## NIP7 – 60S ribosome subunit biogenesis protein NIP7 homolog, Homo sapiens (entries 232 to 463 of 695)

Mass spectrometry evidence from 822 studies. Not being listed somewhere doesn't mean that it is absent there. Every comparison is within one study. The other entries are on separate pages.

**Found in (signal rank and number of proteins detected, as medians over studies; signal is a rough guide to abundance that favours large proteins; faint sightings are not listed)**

Huh7 cells (Homo sapiens with Dengue virus)  no. 1200 of 1800 (1 study)
endothelial cells  no. 1900 of 4300 (1 study)
DU145 cells  no. 2300 of 6200 (2 studies, 1800 to 2700)
HMC3 cells  no. 2600 of 8100 (2 studies, 2400 to 2800)
NCI-H292 cells  no. 2200 of 6000 (1 study)
CHLA-266 cells  no. 1500 of 2700 (1 study)
neurons  no. 2200 of 5800 (1 study)
ChiPS4 cells  no. 1800 of 3900 (1 study)
Flp-In T-REx 293 cells  no. 2700 of 8300 (1 study)
LP-1 cells  no. 2600 of 8100 (1 study)
Calu-3 cells  no. 2500 of 7400 (2 studies, 1900 to 3200)
SUM159PT cells  no. 2200 of 5600 (5 studies, 940 to 4700)
NB4 cells  no. 2100 of 4900 (2 studies, 1700 to 2400)
C-28/I2 cells  no. 1800 of 3800 (1 study)
HUVEC  no. 2500 of 7500 (4 studies, 1700 to 4000)
OPM-2 cells  no. 2700 of 8100 (1 study)
hTERT RPE-1 cells  no. 2500 of 7100 (3 studies, 980 to 4200)
Capan-2 cells  no. 2100 of 4900 (1 study)
MAST109 cells  no. 2800 of 8700 (1 study)
A549 cells (Homo sapiens with Simian adenovirus Y25 with Severe acute respiratory syndrome coronavirus 2)  no. 2400 of 6400 (1 study)
Calu-3 cells (Homo sapiens with Severe acute respiratory syndrome coronavirus 2)  no. 2600 of 7400 (4 studies, 1400 to 3200)
SaOS-2 cells  no. 2500 of 7000 (1 study)
HUVEC-CS cells  no. 2300 of 5900 (1 study)
PEER cells  no. 1800 of 3400 (1 study)
KG-1a cells  no. 2400 of 6000 (1 study)
skin organoid epidermis  no. 2600 of 7100 (1 study)
MOLT-4 cells  no. 2400 of 6100 (1 study)
SIG-M5 cells  no. 2300 of 5800 (1 study)
MDA-MB-231 cells  no. 2100 of 4800 (26 studies, middle half 1500 to 2500)
KARPAS-45 cells  no. 1800 of 3400 (1 study)
EA.hy926 cells  no. 2700 of 7900 (2 studies, 2400 to 3000)
QBI-293 cells  no. 2600 of 7000 (1 study)
mobilized peripheral blood CD34+ cells  no. 2800 of 8300 (1 study)
TT cells  no. 2800 of 8100 (1 study)
SET-2 cells  no. 2400 of 5900 (1 study)
SK-N-SH cells (Homo sapiens with Severe acute respiratory syndrome coronavirus 2)  no. 2100 of 4600 (1 study)
glioblastoma stem cells  no. 1800 of 3400 (1 study)
WM-266-4 cells  no. 1500 of 2500 (1 study)
MOLT-16 cells  no. 1800 of 3400 (1 study)
umbilical vein endothelial cells  no. 2300 of 5500 (4 studies, 1300 to 3700)
RPE1 cells  no. 2100 of 4600 (3 studies, 2100 to 2200)
OVCAR-8 cells  no. 2500 of 6300 (2 studies, 2100 to 2900)
head and neck squamous cell carcinoma tumor  no. 3000 of 9200 (1 study)
pancreatic stellate cells  no. 2000 of 4200 (1 study)
pericytes  no. 2500 of 6500 (1 study)
OECM-1 cells  no. 2600 of 6700 (1 study)
HSB-2 cells  no. 1800 of 3300 (1 study)
COR-L24 cells  no. 2900 of 8500 (1 study)
leukemic stem/progenitor cells  no. 2800 of 7800 (1 study)
HEL cells  no. 2300 of 5500 (1 study)
H226 cells  no. 1800 of 3100 (1 study)
MV4-11 cells  no. 2600 of 6700 (5 studies, 1900 to 3600)
WM239A cells  no. 2700 of 7200 (1 study)
KMS-34 cells  no. 2200 of 4700 (1 study)
NCI-H660 cells  no. 3100 of 9500 (1 study)
OCI-AML5 cells  no. 2500 of 5900 (1 study)
A-498 cells  no. 2300 of 5300 (2 studies, 1300 to 3400)
THP-1 macrophages  no. 2400 of 5500 (5 studies, 1700 to 3300)
HFFF-TERT fibroblasts (Homo sapiens with human cytomegalovirus)  no. 2500 of 5800 (1 study)
stem cell-derived cerebral organoids  no. 2400 of 5600 (1 study)
osteoblasts  no. 2700 of 7100 (1 study)
SK-BR-3 cells  no. 2200 of 4400 (2 studies, 1800 to 2500)
HSMM-C3 cells  no. 2100 of 4100 (1 study)
breast cell lines  no. 1600 of 2300 (1 study)
EOL-1 cells  no. 2500 of 5900 (1 study)
HepAD38 cells  no. 2200 of 4400 (1 study)
low-grade serous ovarian carcinoma cell lines  no. 2400 of 5500 (1 study)
colorectal tumor  no. 2900 of 8000 (2 studies, 2300 to 3500)
SW48 cells  no. 1900 of 3400 (1 study)
bladder cancer cell lines  no. 2300 of 4900 (1 study)
MM.1S cells  no. 2500 of 5900 (7 studies, 1500 to 3100)
U937 cells  no. 2400 of 5400 (6 studies, 1600 to 3400)
fibroblasts  no. 2800 of 7300 (3 studies, 850 to 4000)
CD4+CCR6+ T cells  no. 2300 of 5000 (1 study)
cultured adipocytes  no. 2600 of 6000 (1 study)
glioblastoma cells  no. 2000 of 3600 (3 studies, 1500 to 3700)
peripheral blood AML blasts  no. 2500 of 5500 (1 study)
SW1990 cells  no. 2800 of 7000 (1 study)
fibroblasts (Homo sapiens with human cytomegalovirus)  no. 2700 of 6600 (1 study)
THP-1 cells  no. 2500 of 5500 (14 studies, middle half 2100 to 2700)
NT2-D1 cells  no. 2300 of 4800 (1 study)
HLE-B3 cells  no. 2300 of 4600 (1 study)
PNT1A cells  no. 2400 of 5300 (1 study)
Ewing sarcoma xenograft tumors (Homo sapiens with Mus musculus)  no. 2500 of 5600 (1 study)
SK-N-BE(2) cells  no. 2700 of 6600 (2 studies, 1700 to 3700)
induced hepatocytes  no. 2600 of 5900 (1 study)
AsPC-1 cells  no. 2500 of 5300 (2 studies, 2200 to 2700)
lung tumor  no. 2700 of 6600 (3 studies, 2400 to 4000)
HPB-ALL cells  no. 1900 of 3200 (1 study)
peripheral blood leukemia cells  no. 2600 of 5600 (3 studies, 2400 to 3000)
Kasumi-1 cells  no. 2500 of 5200 (2 studies, 2100 to 2900)
MCF7 and T47D cells  no. 3000 of 7400 (1 study)
DKFZ-BT40 cells  no. 2600 of 5600 (1 study)
HK-2 cells (Homo sapiens with Severe acute respiratory syndrome coronavirus 2)  no. 2300 of 4300 (1 study)
ovarian clear cell carcinoma cells  no. 2700 of 6100 (1 study)
BT-474 cells  no. 2700 of 5800 (4 studies, 1700 to 3400)
HCCLM3 cells  no. 2700 of 5800 (1 study)
memory T cells  no. 2600 of 5500 (1 study)
SK-OV-3 cells  no. 2400 of 4900 (1 study)
iPSC-derived microglia  no. 2900 of 6700 (2 studies, 2500 to 3300)
MDA-MB-231-LM2 cells  no. 2600 of 5600 (1 study)
intracellular in epithelial cells (Pseudomonas aeruginosa with Homo sapiens)  no. 2300 of 4200 (1 study)
TEX cells  no. 2900 of 6800 (1 study)
valve interstitial cells  no. 3100 of 7600 (1 study)
VL-17A cells  no. 2800 of 6100 (1 study)
ALL-SIL cells  no. 2000 of 3300 (1 study)
nasal mucosa  no. 2300 of 4000 (1 study)
SUP-T1 cells  no. 2000 of 3100 (1 study)
LOUCY cells  no. 2200 of 3600 (1 study)
iPSC-derived astrocytes  no. 3000 of 6900 (2 studies, 2300 to 3700)
HFF-1 cells (Homo sapiens with Human betaherpesvirus 5)  no. 2600 of 5100 (1 study)
CHME3 cells  no. 2200 of 3800 (1 study)
MDA-MB-468 cells  no. 2700 of 5600 (5 studies, 2000 to 3000)
lentoid bodies  no. 3400 of 8700 (1 study)
NCI-H838 cells  no. 2100 of 3100 (1 study)
OCI-AML2 cells  no. 2900 of 6100 (1 study)
MEG-01 cells  no. 3100 of 7300 (2 studies, 2300 to 4000)
bronchial epithelial cells (Homo sapiens with Severe acute respiratory syndrome-related coronavirus)  no. 2700 of 5400 (1 study)
CD8+ CAR-T cells  no. 2900 of 6400 (1 study)
CD8+ T cells  no. 2000 of 2900 (1 study)
HGEK-16 gingival keratinocytes (Homo sapiens with Aggregatibacter aphrophilus)  no. 2100 of 3300 (1 study)
22Rv1 cells  no. 2800 of 5600 (6 studies, 1500 to 3000)
dental pulp stem cells  no. 2500 of 4400 (1 study)
organotypic epidermis  no. 3100 of 6700 (1 study)
pericytes (Homo sapiens with Human immunodeficiency virus 1 with Severe acute respiratory syndrome coronavirus 2)  no. 3100 of 6500 (1 study)
THP-1 cells (Homo sapiens with Semliki Forest virus)  no. 2700 of 4900 (1 study)
BT-549 cells  no. 2900 of 5900 (4 studies, 2000 to 3500)
KURAMOCHI cells  no. 2700 of 5100 (1 study)
BeWo b30 cells  no. 2400 of 4000 (1 study)
bronchial epithelial cells  no. 2800 of 5500 (1 study)
HPAC cells  no. 3000 of 6100 (1 study)
cholangiocytes  no. 3300 of 7500 (1 study)
HGEK-16 gingival keratinocytes (Homo sapiens with Aggregatibacter aphrophilus with Aggregatibacter actinomycetemcomitans)  no. 2200 of 3300 (1 study)
DKFZ-BT66 cells  no. 2900 of 5700 (1 study)
MM6 cells  no. 3000 of 5900 (1 study)
MKL-1 cells (Homo sapiens with Merkel cell polyomavirus)  no. 2400 of 3900 (1 study)
P12-ICHIKAWA cells  no. 2200 of 3300 (1 study)
iPSC-derived myoblasts  no. 2900 of 5700 (1 study)
chronic lymphocytic leukemia cells  no. 2400 of 3600 (2 studies, 2000 to 2700)
ovarian tumor  no. 3300 of 7300 (3 studies, 3100 to 3800)
monocyte-derived macrophages  no. 3100 of 6300 (2 studies, 2400 to 3700)
HFFF-TERT fibroblasts (Homo sapiens with Vaccinia virus)  no. 3200 of 6900 (2 studies, 2000 to 4500)
NALM-6 cells  no. 3500 of 8100 (1 study)
Ishikawa cells  no. 2900 of 5400 (2 studies, 2500 to 3200)
U251 cells  no. 3200 of 6600 (2 studies, 2900 to 3400)
H441 cells  no. 3400 of 7700 (2 studies, 2600 to 4300)
pericytes (Homo sapiens with Severe acute respiratory syndrome coronavirus 2)  no. 3100 of 6500 (1 study)
HEK293A cells  no. 2600 of 4400 (1 study)
BJ-5ta cells  no. 3200 of 6400 (1 study)
astrocytes (Homo sapiens with Human immunodeficiency virus 1 with Severe acute respiratory syndrome coronavirus 2)  no. 2900 of 5600 (1 study)
Expi293F cells  no. 2300 of 3400 (1 study)
bronchial epithelial cells (Homo sapiens with Severe acute respiratory syndrome coronavirus 2)  no. 2900 of 5400 (1 study)
coronary artery endothelial cells  no. 2700 of 4800 (1 study)
SKM-1 cells  no. 3100 of 6000 (1 study)
Mono-Mac-6 cells  no. 3100 of 6000 (1 study)
HFFF-TERT fibroblasts  no. 3300 of 6900 (2 studies, 2000 to 4600)
Burkitt lymphoma tumor  no. 2800 of 4900 (1 study)
coronary artery smooth muscle cells  no. 2500 of 4000 (1 study)
LNCaP AI cells  no. 3300 of 6700 (1 study)
OCI-AML3 cells  no. 2700 of 4300 (3 studies, 1500 to 3000)
brain microvascular endothelial cells  no. 2900 of 5100 (4 studies, 2500 to 4600)
OCI-Ly1 cells  no. 3600 of 7900 (1 study)
mesenchymal stem cells  no. 3500 of 7500 (1 study)
T2 cells  no. 2800 of 4700 (1 study)
iPSC-derived cardiomyocytes  no. 3300 of 6400 (4 studies, 980 to 4800)
AGS cells  no. 3000 of 5300 (3 studies, 2200 to 3100)
iPSC-derived midbrain progenitor cells  no. 3400 of 6700 (1 study)
K029A cells  no. 3300 of 6300 (1 study)
CD34+ hematopoietic stem/progenitor cells  no. 3400 of 7000 (1 study)
astrocytes  no. 2900 of 4800 (2 studies, 2600 to 3100)
keratinocytes  no. 2700 of 4300 (3 studies, 1500 to 3300)
cardiac fibroblasts  no. 2600 of 3900 (1 study)
cardiac organoids  no. 3400 of 6600 (1 study)
pleura  no. 3100 of 5500 (1 study)
iPSC-derived macrophages  no. 4000 of 9100 (1 study)
HFF-1 cells  no. 3100 of 5400 (3 studies, 1300 to 3600)
naive pluripotent stem cells  no. 2800 of 4300 (1 study)
astrocytes (Homo sapiens with Severe acute respiratory syndrome coronavirus 2)  no. 3100 of 5600 (1 study)
dermal fibroblasts  no. 3300 of 6200 (4 studies, 2700 to 4600)
KGN cells  no. 2700 of 4200 (2 studies, 2000 to 3500)
granulosa cells  no. 2900 of 4600 (1 study)
rectal cancer  no. 2700 of 4000 (1 study)
SKOV3-IP1 cells  no. 3400 of 6300 (1 study)
metastatic pancreatic ductal adenocarcinoma tumor  no. 3500 of 7000 (1 study)
pancreatic duct-like organoids  no. 3000 of 5200 (2 studies, 2900 to 3200)
liver sinusoidal endothelial cells  no. 3500 of 6800 (1 study)
ARPE-19 cells  no. 3400 of 6600 (2 studies, 2900 to 4000)
A549-hACE2 cells (Homo sapiens with Severe acute respiratory syndrome coronavirus 2)  no. 3500 of 6700 (1 study)
bone marrow plasma cells  no. 3300 of 5900 (1 study)
hepatic stellate cells  no. 3400 of 6400 (1 study)
melanoma  no. 3700 of 7400 (2 studies, 3400 to 3900)
skin  no. 3000 of 5000 (2 studies, 2900 to 3200)
LGG275 astrocytoma cells  no. 3100 of 5300 (1 study)
H9 embryonic stem cells  no. 2900 of 4600 (1 study)
A549-hACE2 cells  no. 3500 of 6700 (1 study)
LM2 cells  no. 3700 of 7400 (1 study)
U1 cells (Homo sapiens with Human immunodeficiency virus 1)  no. 3500 of 6400 (1 study)
Hs 578T cells  no. 3300 of 5800 (1 study)
SNU-387 cells  no. 3500 of 6300 (2 studies, 3000 to 4000)
liver  no. 3200 of 5400 (4 studies, 2900 to 4000)
induced neurons  no. 3900 of 7600 (3 studies, 2900 to 6300)
placenta barrier model  no. 3700 of 7000 (1 study)
peripheral blood leukocytes  no. 2800 of 4100 (1 study)
T47D cells  no. 3300 of 5600 (3 studies, 3300 to 3600)
choroid plexus organoids  no. 3500 of 6300 (1 study)
blastocyst  no. 3400 of 5800 (1 study)
HFFF-TERT fibroblasts (Homo sapiens with Human betaherpesvirus 5)  no. 3800 of 7000 (2 studies, 3400 to 4100)
MEL202 R625G-DEG cells  no. 4000 of 7900 (1 study)
glioma stem cells  no. 4200 of 8500 (2 studies, 3800 to 4500)
cerebral organoids  no. 3600 of 6500 (4 studies, 2500 to 4300)
brain endothelial cells  no. 4200 of 8500 (1 study)
lung  no. 4500 of 9800 (2 studies, 4100 to 4800)
breast  no. 3500 of 5900 (1 study)
ovarian carcinoma  no. 3000 of 4400 (1 study)
liver metastasis  no. 3800 of 7000 (1 study)
HCT-15 cells  no. 3400 of 5400 (1 study)
urothelial cells  no. 4000 of 7500 (1 study)
iPSC-derived neuronal cells  no. 4000 of 7600 (1 study)
neural stem cells  no. 4200 of 8400 (2 studies, 3100 to 5400)
fibroblasts (Homo sapiens with Murine respirovirus)  no. 4000 of 7300 (1 study)
craniopharyngioma  no. 3400 of 5300 (1 study)
prostate cancer organoids  no. 4000 of 7100 (1 study)
breast tumor  no. 3900 of 6700 (1 study)
aortic endothelial cells  no. 4400 of 8600 (1 study)
cardiac endothelial cells  no. 4400 of 8400 (1 study)
urothelial cells (Homo sapiens with BK polyomavirus)  no. 4200 of 7500 (1 study)
iPSC-derived astrocytes (Homo sapiens with JC polyomavirus)  no. 4200 of 7600 (1 study)
enteroids  no. 3800 of 6300 (1 study)
foreskin fibroblasts  no. 4100 of 7200 (1 study)
lung endothelial cells  no. 4400 of 8500 (1 study)
GSC456 glioblastoma stem cells  no. 4000 of 7000 (1 study)
tonsil  no. 3500 of 5000 (1 study)